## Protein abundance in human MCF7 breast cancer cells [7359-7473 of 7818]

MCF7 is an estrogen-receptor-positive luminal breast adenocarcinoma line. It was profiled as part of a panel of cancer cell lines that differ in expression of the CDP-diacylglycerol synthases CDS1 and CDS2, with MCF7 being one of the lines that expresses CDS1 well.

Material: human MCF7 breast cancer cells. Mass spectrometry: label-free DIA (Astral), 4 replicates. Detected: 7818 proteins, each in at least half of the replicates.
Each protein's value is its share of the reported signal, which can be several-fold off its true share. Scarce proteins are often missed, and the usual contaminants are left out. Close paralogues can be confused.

{"Rank": 7359, "Gene": "KBTBD11", "Protein id": "O94819", "Abundance (ppm)": 1.2, "Detected in": "3/4"}
{"Rank": 7360, "Gene": "MED29", "Protein id": "Q9NX70", "Abundance (ppm)": 1.2, "Detected in": "2/4"}
{"Rank": 7361, "Gene": "INSIG2", "Protein id": "Q9Y5U4", "Abundance (ppm)": 1.2, "Detected in": "4/4"}
{"Rank": 7362, "Gene": "FBXO5", "Protein id": "Q9UKT4", "Abundance (ppm)": 1.2, "Detected in": "2/4"}
{"Rank": 7363, "Gene": "BOD1", "Protein id": "Q96IK1", "Abundance (ppm)": 1.2, "Detected in": "4/4"}
{"Rank": 7364, "Gene": "MSI1", "Protein id": "O43347", "Abundance (ppm)": 1.2, "Detected in": "2/4"}
{"Rank": 7365, "Gene": "ADCY3", "Protein id": "O60266", "Abundance (ppm)": 1.2, "Detected in": "3/4"}
{"Rank": 7366, "Gene": "CRTC3", "Protein id": "Q6UUV7", "Abundance (ppm)": 1.2, "Detected in": "3/4"}
{"Rank": 7367, "Gene": "EXO1", "Protein id": "Q9UQ84", "Abundance (ppm)": 1.2, "Detected in": "3/4"}
{"Rank": 7368, "Gene": "CTBS", "Protein id": "Q01459", "Abundance (ppm)": 1.2, "Detected in": "2/4"}
{"Rank": 7369, "Gene": "PBLD", "Protein id": "P30039", "Abundance (ppm)": 1.2, "Detected in": "4/4"}
{"Rank": 7370, "Gene": "REEP1", "Protein id": "Q9H902", "Abundance (ppm)": 1.2, "Detected in": "2/4"}
{"Rank": 7371, "Gene": "MACIR", "Protein id": "Q96GV9", "Abundance (ppm)": 1.2, "Detected in": "2/4"}
{"Rank": 7372, "Gene": "NAPB", "Protein id": "Q9H115", "Abundance (ppm)": 1.2, "Detected in": "4/4"}
{"Rank": 7373, "Gene": "POLR3G", "Protein id": "O15318", "Abundance (ppm)": 1.2, "Detected in": "2/4"}
{"Rank": 7374, "Gene": "RANBP17", "Protein id": "Q9H2T7", "Abundance (ppm)": 1.2, "Detected in": "2/4"}
{"Rank": 7375, "Gene": "TIGD5", "Protein id": "Q53EQ6", "Abundance (ppm)": 1.2, "Detected in": "2/4"}
{"Rank": 7376, "Gene": "FBXL17", "Protein id": "Q9UF56", "Abundance (ppm)": 1.2, "Detected in": "4/4"}
{"Rank": 7377, "Gene": "MPV17L2", "Protein id": "Q567V2", "Abundance (ppm)": 1.2, "Detected in": "3/4"}
{"Rank": 7378, "Gene": "RPUSD1", "Protein id": "Q9UJJ7", "Abundance (ppm)": 1.2, "Detected in": "4/4"}
{"Rank": 7379, "Gene": "EEF1AKMT1", "Protein id": "Q8WVE0", "Abundance (ppm)": 1.1, "Detected in": "4/4"}
{"Rank": 7380, "Gene": "SGO1", "Protein id": "Q5FBB7", "Abundance (ppm)": 1.1, "Detected in": "3/4"}
{"Rank": 7381, "Gene": "LIAT1", "Protein id": "Q6ZQX7", "Abundance (ppm)": 1.1, "Detected in": "3/4"}
{"Rank": 7382, "Gene": "MYOM2", "Protein id": "P54296", "Abundance (ppm)": 1.1, "Detected in": "2/4"}
{"Rank": 7383, "Gene": "ZNF7", "Protein id": "P17097", "Abundance (ppm)": 1.1, "Detected in": "4/4"}
{"Rank": 7384, "Gene": "SSH2", "Protein id": "Q76I76", "Abundance (ppm)": 1.1, "Detected in": "4/4"}
{"Rank": 7385, "Gene": "FBXW9", "Protein id": "Q5XUX1", "Abundance (ppm)": 1.1, "Detected in": "2/4"}
{"Rank": 7386, "Gene": "C15orf40", "Protein id": "Q8WUR7", "Abundance (ppm)": 1.1, "Detected in": "4/4"}
{"Rank": 7387, "Gene": "RNF146", "Protein id": "Q9NTX7", "Abundance (ppm)": 1.1, "Detected in": "4/4"}
{"Rank": 7388, "Gene": "MKRN1", "Protein id": "Q9UHC7", "Abundance (ppm)": 1.1, "Detected in": "3/4"}
{"Rank": 7389, "Gene": "ACTR3B", "Protein id": "Q9P1U1", "Abundance (ppm)": 1.1, "Detected in": "4/4"}
{"Rank": 7390, "Gene": "SCNM1", "Protein id": "Q9BWG6", "Abundance (ppm)": 1.1, "Detected in": "3/4"}
{"Rank": 7391, "Gene": "RSAD1", "Protein id": "Q9HA92", "Abundance (ppm)": 1.1, "Detected in": "2/4"}
{"Rank": 7392, "Gene": "GULP1", "Protein id": "Q9UBP9", "Abundance (ppm)": 1.1, "Detected in": "2/4"}
{"Rank": 7393, "Gene": "PGAP2", "Protein id": "Q9UHJ9", "Abundance (ppm)": 1.1, "Detected in": "3/4"}
{"Rank": 7394, "Gene": "JARID2", "Protein id": "Q92833", "Abundance (ppm)": 1.1, "Detected in": "4/4"}
{"Rank": 7395, "Gene": "SAV1", "Protein id": "Q9H4B6", "Abundance (ppm)": 1.1, "Detected in": "4/4"}
{"Rank": 7396, "Gene": "ZFAND3", "Protein id": "Q9H8U3", "Abundance (ppm)": 1.1, "Detected in": "3/4"}
{"Rank": 7397, "Gene": "CFAP410", "Protein id": "O43822", "Abundance (ppm)": 1.1, "Detected in": "4/4"}
{"Rank": 7398, "Gene": "PPFIBP2", "Protein id": "Q8ND30", "Abundance (ppm)": 1.1, "Detected in": "2/4"}
{"Rank": 7399, "Gene": "FRRS1", "Protein id": "Q6ZNA5", "Abundance (ppm)": 1.1, "Detected in": "2/4"}
{"Rank": 7400, "Gene": "HECA", "Protein id": "Q9UBI9", "Abundance (ppm)": 1.1, "Detected in": "3/4"}
{"Rank": 7401, "Gene": "TMEM9B", "Protein id": "Q9NQ34", "Abundance (ppm)": 1.1, "Detected in": "3/4"}
{"Rank": 7402, "Gene": "TANGO2", "Protein id": "Q6ICL3", "Abundance (ppm)": 1.1, "Detected in": "2/4"}
{"Rank": 7403, "Gene": "BRPF3", "Protein id": "Q9ULD4", "Abundance (ppm)": 1.1, "Detected in": "4/4"}
{"Rank": 7404, "Gene": "FNIP1", "Protein id": "Q8TF40", "Abundance (ppm)": 1.1, "Detected in": "4/4"}
{"Rank": 7405, "Gene": "MAPDA", "Protein id": "Q6DHV7", "Abundance (ppm)": 1.1, "Detected in": "3/4"}
{"Rank": 7406, "Gene": "CLN8", "Protein id": "Q9UBY8", "Abundance (ppm)": 1, "Detected in": "4/4"}
{"Rank": 7407, "Gene": "AP1S2", "Protein id": "P56377", "Abundance (ppm)": 1, "Detected in": "2/4"}
{"Rank": 7408, "Gene": "RBMS1", "Protein id": "P29558", "Abundance (ppm)": 1, "Detected in": "3/4"}
{"Rank": 7409, "Gene": "AMPH", "Protein id": "P49418", "Abundance (ppm)": 1, "Detected in": "2/4"}
{"Rank": 7410, "Gene": "KXD1", "Protein id": "Q9BQD3", "Abundance (ppm)": 1, "Detected in": "4/4"}
{"Rank": 7411, "Gene": "IFT46", "Protein id": "Q9NQC8", "Abundance (ppm)": 1, "Detected in": "2/4"}
{"Rank": 7412, "Gene": "ST14", "Protein id": "Q9Y5Y6", "Abundance (ppm)": 1, "Detected in": "4/4"}
{"Rank": 7413, "Gene": "PLPP3", "Protein id": "O14495", "Abundance (ppm)": 1, "Detected in": "3/4"}
{"Rank": 7414, "Gene": "ZNF276", "Protein id": "Q8N554", "Abundance (ppm)": 1, "Detected in": "4/4"}
{"Rank": 7415, "Gene": "ZNF724", "Protein id": "A8MTY0", "Abundance (ppm)": 1, "Detected in": "2/4"}
{"Rank": 7416, "Gene": "RBAK", "Protein id": "Q9NYW8", "Abundance (ppm)": 1, "Detected in": "3/4"}
{"Rank": 7417, "Gene": "DNAJC6", "Protein id": "O75061", "Abundance (ppm)": 1, "Detected in": "2/4"}
{"Rank": 7418, "Gene": "HOXB7", "Protein id": "P09629", "Abundance (ppm)": 1, "Detected in": "4/4"}
{"Rank": 7419, "Gene": "GRB14", "Protein id": "Q14449", "Abundance (ppm)": 1, "Detected in": "4/4"}
{"Rank": 7420, "Gene": "TAF1B", "Protein id": "Q53T94", "Abundance (ppm)": 1, "Detected in": "2/4"}
{"Rank": 7421, "Gene": "HROB", "Protein id": "Q8N3J3", "Abundance (ppm)": 1, "Detected in": "2/4"}
{"Rank": 7422, "Gene": "METTL6", "Protein id": "Q8TCB7", "Abundance (ppm)": 0.99, "Detected in": "2/4"}
{"Rank": 7423, "Gene": "TTC28", "Protein id": "Q96AY4", "Abundance (ppm)": 0.99, "Detected in": "2/4"}
{"Rank": 7424, "Gene": "ASH1L", "Protein id": "Q9NR48", "Abundance (ppm)": 0.99, "Detected in": "4/4"}
{"Rank": 7425, "Gene": "TMEM14C", "Protein id": "Q9P0S9", "Abundance (ppm)": 0.99, "Detected in": "2/4"}
{"Rank": 7426, "Gene": "MAGED4", "Protein id": "Q96JG8", "Abundance (ppm)": 0.99, "Detected in": "2/4"}
{"Rank": 7427, "Gene": "POLI", "Protein id": "Q9UNA4", "Abundance (ppm)": 0.99, "Detected in": "4/4"}
{"Rank": 7428, "Gene": "BLZF1", "Protein id": "Q9H2G9", "Abundance (ppm)": 0.99, "Detected in": "3/4"}
{"Rank": 7429, "Gene": "OTUD3", "Protein id": "Q5T2D3", "Abundance (ppm)": 0.98, "Detected in": "3/4"}
{"Rank": 7430, "Gene": "FANCL", "Protein id": "Q9NW38", "Abundance (ppm)": 0.98, "Detected in": "3/4"}
{"Rank": 7431, "Gene": "DNAJC14", "Protein id": "Q6Y2X3", "Abundance (ppm)": 0.97, "Detected in": "4/4"}
{"Rank": 7432, "Gene": "NKAPD1", "Protein id": "Q6ZUT1", "Abundance (ppm)": 0.96, "Detected in": "3/4"}
{"Rank": 7433, "Gene": "GNB5", "Protein id": "O14775", "Abundance (ppm)": 0.96, "Detected in": "4/4"}
{"Rank": 7434, "Gene": "CRAMP1", "Protein id": "Q96RY5", "Abundance (ppm)": 0.96, "Detected in": "4/4"}
{"Rank": 7435, "Gene": "ANKRD12", "Protein id": "Q6UB98", "Abundance (ppm)": 0.96, "Detected in": "2/4"}
{"Rank": 7436, "Gene": "STARD5", "Protein id": "Q9NSY2", "Abundance (ppm)": 0.95, "Detected in": "4/4"}
{"Rank": 7437, "Gene": "TRAF4", "Protein id": "Q9BUZ4", "Abundance (ppm)": 0.95, "Detected in": "4/4"}
{"Rank": 7438, "Gene": "HAGHL", "Protein id": "Q6PII5", "Abundance (ppm)": 0.94, "Detected in": "2/4"}
{"Rank": 7439, "Gene": "MARCHF6", "Protein id": "O60337", "Abundance (ppm)": 0.94, "Detected in": "4/4"}
{"Rank": 7440, "Gene": "PRKRIP1", "Protein id": "Q9H875", "Abundance (ppm)": 0.94, "Detected in": "2/4"}
{"Rank": 7441, "Gene": "CCDC149", "Protein id": "Q6ZUS6", "Abundance (ppm)": 0.94, "Detected in": "2/4"}
{"Rank": 7442, "Gene": "LMF1", "Protein id": "Q96S06", "Abundance (ppm)": 0.93, "Detected in": "4/4"}
{"Rank": 7443, "Gene": "HMGXB3", "Protein id": "Q12766", "Abundance (ppm)": 0.93, "Detected in": "4/4"}
{"Rank": 7444, "Gene": "MAP2K5", "Protein id": "Q13163", "Abundance (ppm)": 0.93, "Detected in": "3/4"}
{"Rank": 7445, "Gene": "FBRSL1", "Protein id": "Q9HCM7", "Abundance (ppm)": 0.93, "Detected in": "4/4"}
{"Rank": 7446, "Gene": "ZDHHC17", "Protein id": "Q8IUH5", "Abundance (ppm)": 0.93, "Detected in": "3/4"}
{"Rank": 7447, "Gene": "EDEM1", "Protein id": "Q92611", "Abundance (ppm)": 0.93, "Detected in": "2/4"}
{"Rank": 7448, "Gene": "SP110", "Protein id": "Q9HB58", "Abundance (ppm)": 0.93, "Detected in": "2/4"}
{"Rank": 7449, "Gene": "FBXO6", "Protein id": "Q9NRD1", "Abundance (ppm)": 0.92, "Detected in": "2/4"}
{"Rank": 7450, "Gene": "SLX4IP", "Protein id": "Q5VYV7", "Abundance (ppm)": 0.92, "Detected in": "3/4"}
{"Rank": 7451, "Gene": "CENPK", "Protein id": "Q9BS16", "Abundance (ppm)": 0.91, "Detected in": "2/4"}
{"Rank": 7452, "Gene": "CHST12", "Protein id": "Q9NRB3", "Abundance (ppm)": 0.91, "Detected in": "4/4"}
{"Rank": 7453, "Gene": "VWA1", "Protein id": "Q6PCB0", "Abundance (ppm)": 0.91, "Detected in": "3/4"}
{"Rank": 7454, "Gene": "RASSF2", "Protein id": "P50749", "Abundance (ppm)": 0.91, "Detected in": "4/4"}
{"Rank": 7455, "Gene": "ZC3H12A", "Protein id": "Q5D1E8", "Abundance (ppm)": 0.91, "Detected in": "4/4"}
{"Rank": 7456, "Gene": "TRAF3IP2", "Protein id": "O43734", "Abundance (ppm)": 0.91, "Detected in": "4/4"}
{"Rank": 7457, "Gene": "ZKSCAN4", "Protein id": "Q969J2", "Abundance (ppm)": 0.9, "Detected in": "4/4"}
{"Rank": 7458, "Gene": "MBNL2", "Protein id": "Q5VZF2", "Abundance (ppm)": 0.9, "Detected in": "2/4"}
{"Rank": 7459, "Gene": "GPC1", "Protein id": "P35052", "Abundance (ppm)": 0.9, "Detected in": "4/4"}
{"Rank": 7460, "Gene": "OSBPL7", "Protein id": "Q9BZF2", "Abundance (ppm)": 0.9, "Detected in": "3/4"}
{"Rank": 7461, "Gene": "WWC2", "Protein id": "Q6AWC2", "Abundance (ppm)": 0.9, "Detected in": "3/4"}
{"Rank": 7462, "Gene": "FLVCR1", "Protein id": "Q9Y5Y0", "Abundance (ppm)": 0.9, "Detected in": "3/4"}
{"Rank": 7463, "Gene": "TPK1", "Protein id": "Q9H3S4", "Abundance (ppm)": 0.89, "Detected in": "2/4"}
{"Rank": 7464, "Gene": "MTMR10", "Protein id": "Q9NXD2", "Abundance (ppm)": 0.89, "Detected in": "3/4"}
{"Rank": 7465, "Gene": "GTF2H2C", "Protein id": "Q6P1K8", "Abundance (ppm)": 0.89, "Detected in": "3/4"}
{"Rank": 7466, "Gene": "SIK3", "Protein id": "Q9Y2K2", "Abundance (ppm)": 0.88, "Detected in": "2/4"}
{"Rank": 7467, "Gene": "INVS", "Protein id": "Q9Y283", "Abundance (ppm)": 0.88, "Detected in": "2/4"}
{"Rank": 7468, "Gene": "PIGW", "Protein id": "Q7Z7B1", "Abundance (ppm)": 0.88, "Detected in": "2/4"}
{"Rank": 7469, "Gene": "PLEKHM1", "Protein id": "Q9Y4G2", "Abundance (ppm)": 0.88, "Detected in": "3/4"}
{"Rank": 7470, "Gene": "DMXL2", "Protein id": "Q8TDJ6", "Abundance (ppm)": 0.88, "Detected in": "4/4"}
{"Rank": 7471, "Gene": "RGPD4/RGPD3/RGPD8/…", "Protein id": "Q7Z3J3", "Abundance (ppm)": 0.87, "Detected in": "2/4"}
{"Rank": 7472, "Gene": "FGGY", "Protein id": "Q96C11", "Abundance (ppm)": 0.87, "Detected in": "4/4"}
{"Rank": 7473, "Gene": "RFXAP", "Protein id": "O00287", "Abundance (ppm)": 0.87, "Detected in": "4/4"}